== Akkermansia muciniphila gmd (GDP-mannose 4,6-dehydratase) ==

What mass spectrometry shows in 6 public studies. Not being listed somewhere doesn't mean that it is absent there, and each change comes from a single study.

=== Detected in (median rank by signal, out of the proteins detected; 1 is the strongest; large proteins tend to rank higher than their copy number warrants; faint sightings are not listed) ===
  cultured cells [#150 of 1400 (4 studies, 79 to 380)]
  feces (Mus musculus with Bacteroides caecimuris with Akkermansia muciniphila) [#560 of 3900 (1 study)]

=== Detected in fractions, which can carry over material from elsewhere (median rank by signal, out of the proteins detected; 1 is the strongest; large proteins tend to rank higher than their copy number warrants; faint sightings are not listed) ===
  cultured cells, EV-free supernatant [#160 of 1000 (1 study)]

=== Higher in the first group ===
  added Akkermansia muciniphila vs Bacteroides caecimuris alone, in control mice, in feces of gnotobiotic mice colonized with Bacteroides caecimuris: quantified only in wild type, +Akkermansia (n=6)
  added Akkermansia muciniphila vs Bacteroides caecimuris alone, in Hsp60-deleted mice, in feces of gnotobiotic mice colonized with Bacteroides caecimuris: quantified only in Hsp60 deletion, +Akkermansia (n=6)

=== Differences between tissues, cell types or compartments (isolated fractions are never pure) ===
  extracellular vesicles vs EV-free supernatant, in secreted fractions of Akkermansia muciniphila culture medium: 10x lower (n=3)